== Plasmodium falciparum Condensin complex subunit 1, putative (PF3D7_1403100) ==

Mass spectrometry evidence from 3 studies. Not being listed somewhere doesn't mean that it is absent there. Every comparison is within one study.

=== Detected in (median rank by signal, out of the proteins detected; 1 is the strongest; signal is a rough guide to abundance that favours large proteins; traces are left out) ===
cultured cells | no. 1800 of 3800 (2 studies, 1300 to 2300)
gametocytes | no. 2200 of 4300 (1 study)
asexual blood stage (Plasmodium falciparum with Homo sapiens) | no. 2700 of 5900 (1 study)

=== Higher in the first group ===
Plasmodium falciparum gametocytes in cultured human red blood cells; GD1 knockout vs wild type, day 5: 1.6-fold (n=5)

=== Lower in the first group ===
Plasmodium falciparum parasites in cultured human red blood cells, whole cell lysate; GID2 knockout vs wild type: 1.5-fold (n=5)
Plasmodium falciparum IGP2 gametocytes in cultured human red blood cells; DPL deletion vs wild type, day 12: 1.9-fold (n=4)